Lipids in cecal contents of germ-free mice, positive-ion mode

Cecal contents were taken from germ-free mice that had never been colonized with microbes. They serve as the microbe-free baseline in a study of mice colonized with human stool. Lipids were extracted and profiled by reversed-phase liquid chromatography–mass spectrometry in positive-ion mode.

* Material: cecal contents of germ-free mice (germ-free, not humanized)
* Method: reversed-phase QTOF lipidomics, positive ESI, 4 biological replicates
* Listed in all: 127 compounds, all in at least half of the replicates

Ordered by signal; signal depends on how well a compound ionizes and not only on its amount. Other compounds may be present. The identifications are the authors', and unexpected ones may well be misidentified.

TG 54:6; TG 54:5; TG 52:4; TG 54:4; PC 34:2; TG 52:3; PC 34:1; TG 54:7.
TG 54:3; PC 36:2; TG 52:2; TG 50:2; TG 52:5; PC 36:3; PC 38:4; LPC 16:0.
PC 36:4; PC 32:0; SM 34:1;O2; TG 50:1; TG 54:2; LPC 18:0; PC 36:1; TG 54:8.
TG 52:1; DG 36:4; DG 36:3; PC 36:5; TG 56:5; DG 34:2; TG 60:2; PC 30:0.
TG 48:0; PC 35:2; TG 56:4; TG 50:3; TG 56:2; PC 32:1; PC 38:5; TG 48:1.
TG 58:3; TG 54:1; LPC 18:2; TG 56:3; PE 36:1; SM 42:2;O2; PE 38:4; PC P-36:3 or PC O-36:4.
LPC 18:1; DG 36:2; TG 52:6; PC P-34:0 or PC O-34:1; TG 58:4; TG 48:2; SM 36:1;O2; PC 35:1.
PC 34:3; PC 40:6; PC 34:0; TG 56:1; PC P-38:4 or PC O-38:5; TG 50:0; TG 53:4; PC O-36:3.
PC 38:3; TG 50:4; PC O-34:2; SM 34:0; PE P-36:4 or PE O-36:5; DG 34:1; TG 58:1; TG 51:4.
SM 40:1;O2; TG 53:3; PC 37:4; SM 42:1;O2; PC 40:7; TG 58:2; Cer 42:1;O2; TG 51:3.
TG 51:2; PE 34:2; PC 31:0; PE O-38:6; TG 46:0; TG 52:0; PC 33:1; TG 44:1.
PE O-38:5; PC 33:2; PC 38:6; Cer 42:2;O2; CE 18:2; PC O-32:1; LPC O-16:0; TG 49:2.
PC 40:5; TG 49:1; PC P-36:1 or PC O-36:2; CAR 16:0; PC 32:2; PC 37:3; PC P-40:3 or PC O-40:4; SM 32:1;O2.
PE P-38:4 or PE O-38:5; SM 33:1;O2; PC P-42:3 or PC O-42:4; PC 35:3; PC 38:2; PC P-38:3 or PC O-38:4; TG 53:2; SM 41:1;O2.
PC 37:2; LPC 20:4; CAR 18:0; PC O-34:0; CAR 18:1; PC P-42:4 or PC O-42:5; PC 42:5; DG 40:7.
PC 33:0; SM 34:2;O2; PC O-40:6 or PC P-40:5; PC 40:8; TG 49:0; PC 40:4; PC 35:4.

Triacylglycerols dominate, mainly 52- and 54-carbon species typical of unabsorbed dietary fat, followed by phosphatidylcholines such as PC 34:2 and PC 34:1 that are abundant in bile. Diacylglycerols and lysophosphatidylcholines, which are products of lipid digestion, are also prominent.